Title: 5571586 – Fasciclin ii (fas ii) in Aedes aegypti [A0A6I8THC0]

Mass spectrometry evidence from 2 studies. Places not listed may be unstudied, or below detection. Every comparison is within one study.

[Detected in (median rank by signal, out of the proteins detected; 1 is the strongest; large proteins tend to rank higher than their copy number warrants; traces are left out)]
  Aag-2 cells; #440 of 1400 (1 study)
  Aag-2 cells (Aedes aegypti with Chikungunya virus); #440 of 1300 (1 study)
  testis (Aedes aegypti with Wolbachia pipientis); #900 of 2400 (1 study)

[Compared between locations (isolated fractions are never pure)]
  early embryo vs testis — Aedes aegypti — quantified only in testis (n=3)